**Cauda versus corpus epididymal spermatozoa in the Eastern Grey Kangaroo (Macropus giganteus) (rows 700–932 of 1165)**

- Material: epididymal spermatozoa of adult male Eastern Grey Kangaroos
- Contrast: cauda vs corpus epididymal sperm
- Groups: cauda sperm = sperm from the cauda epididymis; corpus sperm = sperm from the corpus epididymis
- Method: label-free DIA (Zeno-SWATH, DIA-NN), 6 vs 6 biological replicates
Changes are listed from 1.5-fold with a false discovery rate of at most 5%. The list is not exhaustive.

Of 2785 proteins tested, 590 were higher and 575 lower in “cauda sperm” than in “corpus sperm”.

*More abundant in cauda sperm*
- CCDC183 Coiled-coil domain-containing protein 183 isoform X1 from Phascolarctos cinereus — 1.8-fold
- SAXO1 Stabilizer of axonemal microtubules 1 from Phascolarctos cinereus — 1.8-fold
- COQ8A Atypical kinase COQ8A, mitochondrial from Phascolarctos cinereus — 1.8-fold
- SPA17 Sperm surface protein Sp17 from Phascolarctos cinereus — 1.8-fold
- ACTL7A Actin-like protein 7A from Phascolarctos cinereus — 1.8-fold
- SUCLG1 Succinate--CoA ligase [ADP/GDP-forming] subunit alpha, mitochondrial from Phascolarctos cinereus — 1.8-fold
- ROPN1L Ropporin-1-like protein from Phascolarctos cinereus — 1.8-fold
- CCDC65 Dynein regulatory complex subunit 2 from Vombatus ursinus — 1.8-fold
- CFAP210 Cilia and flagella associated protein 210 from Vombatus ursinus — 1.8-fold
- ANKRD45 Ankyrin repeat domain 45 from Vombatus ursinus — 1.8-fold
- A0A4X2JSX4 SPTY2D1 opposite strand from Vombatus ursinus — 1.8-fold
- A0A4X2LMT0 DPY30 domain containing 1 from Vombatus ursinus — 1.8-fold
- HPX Hemopexin from Vombatus ursinus — 1.8-fold
- CSNK1G2 non-specific serine/threonine protein kinase from Phascolarctos cinereus — 1.8-fold
- ACSM5 medium-chain acyl-CoA ligase from Phascolarctos cinereus — 1.8-fold
- HSPD1 60 kDa heat shock protein, mitochondrial from Vombatus ursinus — 1.8-fold
- LRRC51 Leucine-rich repeat-containing protein 51 from Vombatus ursinus — 1.8-fold
- ECHDC2 Enoyl-CoA hydratase domain-containing protein 2, mitochondrial from Phascolarctos cinereus — 1.8-fold
- LOC114040506 Malate dehydrogenase from Vombatus ursinus — 1.8-fold
- LOC110196025 Probable C-mannosyltransferase DPY19L1 isoform X1 from Phascolarctos cinereus — 1.8-fold
- CCDC189 Coiled-coil domain-containing protein 189 isoform X1 from Phascolarctos cinereus — 1.8-fold
- NME7 Nucleoside diphosphate kinase homolog 7 from Vombatus ursinus — 1.8-fold
- LOC110214904 Radial spoke head 1 homolog from Phascolarctos cinereus — 1.8-fold
- PNPLA7 lysophospholipase from Vombatus ursinus — 1.8-fold
- NUP210L Nuclear pore membrane glycoprotein 210-like isoform X4 from Phascolarctos cinereus — 1.8-fold
- LOC114031154 Sidoreflexin from Vombatus ursinus — 1.8-fold
- PCCB Propionyl-CoA carboxylase beta chain, mitochondrial from Phascolarctos cinereus — 1.8-fold
- TUBB4B Tubulin beta chain from Vombatus ursinus — 1.8-fold
- GK glycerol kinase from Phascolarctos cinereus — 1.7-fold
- A0A4X2KNS0 Diazepam-binding inhibitor-like 5 from Vombatus ursinus — 1.7-fold
- WDR66 Cilia- and flagella-associated protein 251 from Phascolarctos cinereus — 1.7-fold
- PKM Pyruvate kinase from Phascolarctos cinereus — 1.7-fold
- FDX2 Ferredoxin-2, mitochondrial from Vombatus ursinus — 1.7-fold
- CUNH6orf163 Uncharacterized protein C6orf163 homolog isoform X1 from Phascolarctos cinereus — 1.7-fold
- A0A4X2KYS8 Isocitrate dehydrogenase [NAD] subunit, mitochondrial from Vombatus ursinus — 1.7-fold
- UCHL1 Ubiquitin carboxyl-terminal hydrolase from Phascolarctos cinereus — 1.7-fold
- SLC25A27 Mitochondrial uncoupling protein 4 from Vombatus ursinus — 1.7-fold
- MAOA Amine oxidase from Vombatus ursinus — 1.7-fold
- HYDIN HYDIN axonemal central pair apparatus protein from Vombatus ursinus — 1.7-fold
- LETM1 Mitochondrial proton/calcium exchanger protein from Vombatus ursinus — 1.7-fold
- LOC110209363 Carnitine O-palmitoyltransferase 2, mitochondrial from Phascolarctos cinereus — 1.7-fold
- GSTM3 Glutathione S-transferase from Vombatus ursinus — 1.7-fold
- UQCC1 Ubiquinol-cytochrome c reductase complex assembly factor 1 from Vombatus ursinus — 1.7-fold
- ACADL Long-chain specific acyl-CoA dehydrogenase, mitochondrial from Vombatus ursinus — 1.7-fold
- LOC110223689 Phospholipase A2 from Phascolarctos cinereus — 1.7-fold
- SLC2A3 Solute carrier family 2, facilitated glucose transporter member 3 from Vombatus ursinus — 1.7-fold
- ISCU Iron-sulfur cluster assembly enzyme ISCU from Vombatus ursinus — 1.7-fold
- DNAH10 LOW QUALITY PROTEIN: dynein heavy chain 10, axonemal from Phascolarctos cinereus — 1.7-fold
- PPA2 inorganic diphosphatase from Vombatus ursinus — 1.7-fold
- LOC110216636 Betaine--homocysteine S-methyltransferase 1 from Phascolarctos cinereus — 1.7-fold
- SQOR Sulfide:quinone oxidoreductase, mitochondrial from Phascolarctos cinereus — 1.7-fold
- UCHL3 Ubiquitin carboxyl-terminal hydrolase from Phascolarctos cinereus — 1.7-fold
- TXNRD2 thioredoxin-disulfide reductase (NADPH) from Phascolarctos cinereus — 1.7-fold
- ACSS1 Acetyl-coenzyme A synthetase from Vombatus ursinus — 1.7-fold
- NUDT9 ADP-ribose pyrophosphatase, mitochondrial from Phascolarctos cinereus — 1.7-fold
- CSNK2A2 Casein kinase II subunit alpha from Vombatus ursinus — 1.7-fold
- MAB21L3 Mab-21 like 3 from Vombatus ursinus — 1.7-fold
- MMAB Corrinoid adenosyltransferase MMAB from Vombatus ursinus — 1.7-fold
- DNAH3 Dynein axonemal heavy chain 3 from Phascolarctos cinereus — 1.7-fold
- LRRC34 Leucine-rich repeat-containing protein 34 isoform X1 from Phascolarctos cinereus — 1.7-fold
- CFAP65 LOW QUALITY PROTEIN: cilia- and flagella-associated protein 65 from Phascolarctos cinereus — 1.7-fold
- NDUFS5 NADH dehydrogenase [ubiquinone] iron-sulfur protein 5 from Vombatus ursinus — 1.7-fold
- HDHD5 Haloacid dehalogenase-like hydrolase domain-containing 5 from Vombatus ursinus — 1.7-fold
- BCKDHB 2-oxoisovalerate dehydrogenase subunit beta, mitochondrial from Vombatus ursinus — 1.7-fold
- PDHX Dihydrolipoamide acetyltransferase component of pyruvate dehydrogenase complex from Vombatus ursinus — 1.7-fold
- NDUFS4 NADH dehydrogenase [ubiquinone] iron-sulfur protein 4, mitochondrial from Vombatus ursinus — 1.7-fold
- IVD Isovaleryl-CoA dehydrogenase, mitochondrial from Phascolarctos cinereus — 1.7-fold
- SLC25A13 Calcium-binding mitochondrial carrier protein Aralar2 isoform X1 from Phascolarctos cinereus — 1.7-fold
- PCCA Propionyl-CoA carboxylase alpha chain, mitochondrial from Vombatus ursinus — 1.7-fold
- LOC114026088 Spermatid-specific manchette-related protein 1 from Vombatus ursinus — 1.7-fold
- IQUB IQ and ubiquitin-like domain-containing protein isoform X1 from Phascolarctos cinereus — 1.7-fold
- SLC4A11 Solute carrier family 4 member 11 from Vombatus ursinus — 1.7-fold
- HINT2 Histidine triad nucleotide binding protein 2 from Vombatus ursinus — 1.7-fold
- PDHB Pyruvate dehydrogenase E1 component subunit beta from Vombatus ursinus — 1.7-fold
- HSDL2 Hydroxysteroid dehydrogenase-like protein 2 from Vombatus ursinus — 1.7-fold
- DNAH12 Dynein axonemal heavy chain 12 from Vombatus ursinus — 1.7-fold
- CUNH9orf24 Spermatid-specific manchette-related protein 1 isoform X1 from Phascolarctos cinereus — 1.7-fold
- ATP5D ATP synthase F(1) complex subunit delta, mitochondrial from Phascolarctos cinereus — 1.7-fold
- SEL1L2 Protein sel-1 homolog 2 from Phascolarctos cinereus — 1.7-fold
- SPATC1 LOW QUALITY PROTEIN: speriolin from Phascolarctos cinereus — 1.7-fold
- TRIM69 E3 ubiquitin-protein ligase TRIM69 isoform X1 from Phascolarctos cinereus — 1.7-fold
- CAMK4 Calcium/calmodulin-dependent protein kinase type IV from Vombatus ursinus — 1.7-fold
- HK1 hexokinase from Phascolarctos cinereus — 1.7-fold
- GLUD1 Glutamate dehydrogenase 1, mitochondrial from Phascolarctos cinereus — 1.7-fold
- LOC110198361 Filaggrin-2-like from Phascolarctos cinereus — 1.7-fold
- CFAP47 LOW QUALITY PROTEIN: cilia- and flagella-associated protein 47 from Phascolarctos cinereus — 1.7-fold
- LOC114040584 Transcription elongation factor, mitochondrial from Vombatus ursinus — 1.7-fold
- ATP2B1 Calcium-transporting ATPase from Vombatus ursinus — 1.7-fold
- AGPAT5 1-acylglycerol-3-phosphate O-acyltransferase 5 from Vombatus ursinus — 1.7-fold
- ATP5F1B ATP synthase subunit beta from Vombatus ursinus — 1.7-fold
- MORN2 MORN repeat containing 2 from Vombatus ursinus — 1.7-fold
- NAPEPLD N-acyl-phosphatidylethanolamine-hydrolyzing phospholipase D from Phascolarctos cinereus — 1.7-fold
- A0A4X2KLB3 EF-hand domain-containing protein from Vombatus ursinus — 1.7-fold
- IDH3A Isocitrate dehydrogenase [NAD] subunit, mitochondrial from Phascolarctos cinereus — 1.7-fold
- TSSK6 Testis-specific serine/threonine-protein kinase 6 from Vombatus ursinus — 1.7-fold
- TBC1D24 TBC1 domain family member 24 from Phascolarctos cinereus — 1.7-fold
- CAPN6 Calpain-6 from Phascolarctos cinereus — 1.7-fold
- CFAP276 Cilia and flagella associated protein 276 from Vombatus ursinus — 1.7-fold
- TUBB Tubulin beta chain from Vombatus ursinus — 1.7-fold
- TPP2 Tripeptidyl-peptidase 2 from Vombatus ursinus — 1.7-fold
- SOD1 Superoxide dismutase [Cu-Zn] from Vombatus ursinus — 1.7-fold
- ANO2 Anoctamin from Phascolarctos cinereus — 1.7-fold
- ARL15 ADP-ribosylation factor-like protein 15 from Vombatus ursinus — 1.7-fold
- SLC25A32 Solute carrier family 25 member 32 from Vombatus ursinus — 1.7-fold
- UGP2 UTP--glucose-1-phosphate uridylyltransferase from Vombatus ursinus — 1.7-fold
- ARMC4 Armadillo repeat-containing protein 4 isoform X1 from Phascolarctos cinereus — 1.7-fold
- ECH1 Delta(3,5)-Delta(2,4)-dienoyl-CoA isomerase, mitochondrial from Phascolarctos cinereus — 1.7-fold
- TUBB2B Tubulin beta chain from Phascolarctos cinereus — 1.7-fold
- PHB1 Prohibitin from Vombatus ursinus — 1.7-fold
- SAMD15 Sterile alpha motif domain-containing protein 15 from Phascolarctos cinereus — 1.7-fold
- CUNH1orf100 Uncharacterized protein C1orf100 homolog from Phascolarctos cinereus — 1.7-fold
- GSK3A [tau protein] kinase from Vombatus ursinus — 1.7-fold
- THEGL Testicular haploid expressed gene protein-like isoform X1 from Phascolarctos cinereus — 1.7-fold
- LOC114033825 Armadillo repeat containing 12 from Vombatus ursinus — 1.7-fold
- SEPT7 Septin from Phascolarctos cinereus — 1.7-fold
- UQCRC1 Cytochrome b-c1 complex subunit 1, mitochondrial from Vombatus ursinus — 1.6-fold

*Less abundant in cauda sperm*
- MYDGF Myeloid derived growth factor from Vombatus ursinus — 1.7-fold
- DNM2 Dynamin-2 from Phascolarctos cinereus — 1.7-fold
- FUBP3 Far upstream element-binding protein 3 isoform X1 from Phascolarctos cinereus — 1.7-fold
- PREB Prolactin regulatory element-binding protein from Vombatus ursinus — 1.7-fold
- SNX1 Sorting nexin-1 from Vombatus ursinus — 1.7-fold
- ACTR1A Beta-centractin from Vombatus ursinus — 1.7-fold
- PTBP1 Polypyrimidine tract-binding protein 1 from Vombatus ursinus — 1.7-fold
- SPTAN1 Spectrin alpha chain, non-erythrocytic 1 from Vombatus ursinus — 1.7-fold
- EIF3C Eukaryotic translation initiation factor 3 subunit C from Vombatus ursinus — 1.7-fold
- RPL9 Large ribosomal subunit protein uL6 from Phascolarctos cinereus — 1.7-fold
- PEX1 Peroxisomal ATPase PEX1 from Phascolarctos cinereus — 1.7-fold
- RPS15A Small ribosomal subunit protein uS8 from Phascolarctos cinereus — 1.7-fold
- NUB1 NEDD8 ultimate buster 1 from Vombatus ursinus — 1.7-fold
- XDH Xanthine dehydrogenase/oxidase from Vombatus ursinus — 1.7-fold
- RPL14 Large ribosomal subunit protein eL14 from Phascolarctos cinereus — 1.7-fold
- GDI2 Rab GDP dissociation inhibitor from Phascolarctos cinereus — 1.7-fold
- RPS14 Small ribosomal subunit protein uS11 from Phascolarctos cinereus — 1.7-fold
- CDC42 Cell division control protein 42 homolog from Vombatus ursinus — 1.7-fold
- LRBA Lipopolysaccharide-responsive and beige-like anchor protein from Vombatus ursinus — 1.7-fold
- HNRNPD Heterogeneous nuclear ribonucleoprotein D0 from Phascolarctos cinereus — 1.7-fold
- AP1M2 AP-1 complex subunit mu-2 from Phascolarctos cinereus — 1.7-fold
- NCKAP1 Nck-associated protein 1 from Vombatus ursinus — 1.7-fold
- MAPK1 Mitogen-activated protein kinase from Vombatus ursinus — 1.7-fold
- PEA15 Astrocytic phosphoprotein PEA-15 from Vombatus ursinus — 1.7-fold
- MMS19 MMS19 nucleotide excision repair protein from Vombatus ursinus — 1.7-fold
- EML1 EMAP like 1 from Vombatus ursinus — 1.7-fold
- NUDT16 U8 snoRNA-decapping enzyme from Phascolarctos cinereus — 1.7-fold
- BAG5 BAG family molecular chaperone regulator 5 from Vombatus ursinus — 1.7-fold
- PI16 Peptidase inhibitor 16 from Phascolarctos cinereus — 1.7-fold
- SRM Spermidine synthase from Vombatus ursinus — 1.7-fold
- GORASP2 Golgi reassembly stacking protein 2 from Vombatus ursinus — 1.7-fold
- CTH Cystathionine gamma-lyase from Phascolarctos cinereus — 1.7-fold
- HSP90B1 Endoplasmin from Phascolarctos cinereus — 1.7-fold
- UBE3A Ubiquitin-protein ligase E3A from Vombatus ursinus — 1.7-fold
- ESRP1 Epithelial splicing regulatory protein 1 from Vombatus ursinus — 1.7-fold
- PFKFB1 6-phosphofructo-2-kinase/fructose-2, 6-bisphosphatase 1 isoform X1 from Phascolarctos cinereus — 1.7-fold
- RPSA Small ribosomal subunit protein uS2 from Vombatus ursinus — 1.7-fold
- LOC110214099 Leucine-rich repeat-containing protein 14-like isoform X1 from Phascolarctos cinereus — 1.7-fold
- RPS3A Small ribosomal subunit protein eS1 from Vombatus ursinus — 1.7-fold
- AP2B1 AP complex subunit beta from Phascolarctos cinereus — 1.7-fold
- SNRPD2 Small nuclear ribonucleoprotein Sm D2 from Phascolarctos cinereus — 1.7-fold
- PEX6 Peroxisomal ATPase PEX6 from Vombatus ursinus — 1.7-fold
- ELP1 Elongator complex protein 1 from Phascolarctos cinereus — 1.7-fold
- CTSA Carboxypeptidase from Vombatus ursinus — 1.7-fold
- CELF1 CUGBP Elav-like family member 1 from Vombatus ursinus — 1.7-fold
- DPM1 Dolichol-phosphate mannosyltransferase subunit 1 from Vombatus ursinus — 1.7-fold
- USP14 Ubiquitin carboxyl-terminal hydrolase from Phascolarctos cinereus — 1.7-fold
- LOC110222708 Small ribosomal subunit protein uS12 from Phascolarctos cinereus — 1.7-fold
- SEC11C Signal peptidase complex catalytic subunit SEC11 from Vombatus ursinus — 1.7-fold
- HNRNPC Heterogeneous nuclear ribonucleoproteins C1/C2 isoform X1 from Phascolarctos cinereus — 1.6-fold
- SEC63 Translocation protein SEC63 homolog from Phascolarctos cinereus — 1.6-fold
- NDRG4 Protein NDRG4 from Vombatus ursinus — 1.6-fold
- TIMM8A Mitochondrial import inner membrane translocase subunit from Phascolarctos cinereus — 1.6-fold
- MAP2K2 Dual specificity mitogen-activated protein kinase kinase 2 from Vombatus ursinus — 1.6-fold
- PGM2 Phosphoglucomutase-2 from Phascolarctos cinereus — 1.6-fold
- WARS1 Tryptophan--tRNA ligase, cytoplasmic from Vombatus ursinus — 1.6-fold
- SUPT16H FACT complex subunit from Vombatus ursinus — 1.6-fold
- EIF3L Eukaryotic translation initiation factor 3 subunit L from Vombatus ursinus — 1.6-fold
- IQGAP1 Ras GTPase-activating-like protein IQGAP1 from Phascolarctos cinereus — 1.6-fold
- LOC114030003 Synaptojanin-2-binding protein from Vombatus ursinus — 1.6-fold
- DDX1 ATP-dependent RNA helicase from Phascolarctos cinereus — 1.6-fold
- STOML2 Stomatin-like protein 2, mitochondrial from Vombatus ursinus — 1.6-fold
- PDIA6 Protein disulfide-isomerase A6 from Vombatus ursinus — 1.6-fold
- BRI3BP BRI3 binding protein from Vombatus ursinus — 1.6-fold
- CUL5 Cullin-5 from Vombatus ursinus — 1.6-fold
- EIF3B Eukaryotic translation initiation factor 3 subunit B from Vombatus ursinus — 1.6-fold
- SRPRA Signal recognition particle receptor subunit alpha from Vombatus ursinus — 1.6-fold
- RPS13 Small ribosomal subunit protein uS15 from Vombatus ursinus — 1.6-fold
- CTNND1 Catenin delta 1 from Vombatus ursinus — 1.6-fold
- PRKRA Interferon-inducible double-stranded RNA-dependent protein kinase activator A from Phascolarctos cinereus — 1.6-fold
- HSPA5 Endoplasmic reticulum chaperone BIP from Phascolarctos cinereus — 1.6-fold
- SLC27A1 Arachidonate--CoA ligase from Vombatus ursinus — 1.6-fold
- EIF3F Eukaryotic translation initiation factor 3 subunit F from Vombatus ursinus — 1.6-fold
- CCDC47 PAT complex subunit CCDC47 from Vombatus ursinus — 1.6-fold
- ARL8A ARF like GTPase 8A from Vombatus ursinus — 1.6-fold
- EIF3G Eukaryotic translation initiation factor 3 subunit G from Vombatus ursinus — 1.6-fold
- VPS45 Vacuolar protein sorting-associated protein 45 from Phascolarctos cinereus — 1.6-fold
- RPS2 Small ribosomal subunit protein uS5 from Phascolarctos cinereus — 1.6-fold
- FKBP2 peptidylprolyl isomerase from Vombatus ursinus — 1.6-fold
- AP1G1 AP-1 complex subunit gamma from Vombatus ursinus — 1.6-fold
- RPS19 Small ribosomal subunit protein eS19 from Phascolarctos cinereus — 1.6-fold
- RPL28 Large ribosomal subunit protein eL28 from Phascolarctos cinereus — 1.6-fold
- SNRPD3 Small nuclear ribonucleoprotein Sm D3 from Vombatus ursinus — 1.6-fold
- RPL23A Large ribosomal subunit protein uL23 from Phascolarctos cinereus — 1.6-fold
- NPL N-acetylneuraminate lyase from Vombatus ursinus — 1.6-fold
- RPS6 40S ribosomal protein S6 from Phascolarctos cinereus — 1.6-fold
- CHMP4B Charged multivesicular body protein 4B from Vombatus ursinus — 1.6-fold
- EIF5B Eukaryotic translation initiation factor 5B from Vombatus ursinus — 1.6-fold
- EFTUD2 116 kDa U5 small nuclear ribonucleoprotein component from Vombatus ursinus — 1.6-fold
- DCPS m7GpppX diphosphatase from Vombatus ursinus — 1.6-fold
- VPS4A vesicle-fusing ATPase from Vombatus ursinus — 1.6-fold
- MTREX Exosome RNA helicase MTR4 from Vombatus ursinus — 1.6-fold
- SNX5 Sorting nexin from Vombatus ursinus — 1.6-fold
- ACTR10 Actin-related protein 10 from Vombatus ursinus — 1.6-fold
- HNRNPA2B1 Heterogeneous nuclear ribonucleoproteins A2/B1 from Phascolarctos cinereus — 1.6-fold
- GBF1 Golgi-specific brefeldin A-resistance guanine nucleotide exchange factor 1 from Vombatus ursinus — 1.6-fold
- SART3 Spliceosome associated factor 3, U4/U6 recycling protein from Phascolarctos cinereus — 1.6-fold
- ACTBL2 Beta-actin-like protein 2 isoform X1 from Phascolarctos cinereus — 1.6-fold
- ARL8B ADP-ribosylation factor-like protein 8B from Vombatus ursinus — 1.6-fold
- DNAJC3 DnaJ homolog subfamily C member 3 from Phascolarctos cinereus — 1.6-fold
- ILF2 Interleukin enhancer-binding factor 2 from Phascolarctos cinereus — 1.6-fold
- HSPA4 Heat shock 70 kDa protein 4 from Vombatus ursinus — 1.6-fold
- LRRC28 Leucine-rich repeat-containing protein 28 isoform X1 from Phascolarctos cinereus — 1.6-fold
- D2HGDH D-2-hydroxyglutarate dehydrogenase, mitochondrial from Vombatus ursinus — 1.6-fold
- CORO1B Coronin from Vombatus ursinus — 1.6-fold
- LSM3 U6 snRNA-associated Sm-like protein LSm3 from Vombatus ursinus — 1.6-fold
- RAB13 Ras-related protein Rab-13 from Phascolarctos cinereus — 1.6-fold
- CLTA Clathrin light chain from Phascolarctos cinereus — 1.6-fold
- UBE2V2 Ubiquitin-conjugating enzyme E2 variant 2 from Phascolarctos cinereus — 1.6-fold
- LOC110218028 40S ribosomal protein S4 from Phascolarctos cinereus — 1.6-fold
- PCBP2 LOW QUALITY PROTEIN: poly(RC)-binding protein 2 from Phascolarctos cinereus — 1.6-fold
- RPL3 Large ribosomal subunit protein uL3 from Vombatus ursinus — 1.6-fold
- DPYSL3 Dihydropyrimidinase like 3 from Vombatus ursinus — 1.6-fold
- PGRMC1 Membrane-associated progesterone receptor component 1 from Vombatus ursinus — 1.6-fold
- DENR Density-regulated protein from Vombatus ursinus — 1.6-fold
- FLOT2 Flotillin from Phascolarctos cinereus — 1.6-fold
- FAM3C FAM3 metabolism regulating signaling molecule C from Vombatus ursinus — 1.6-fold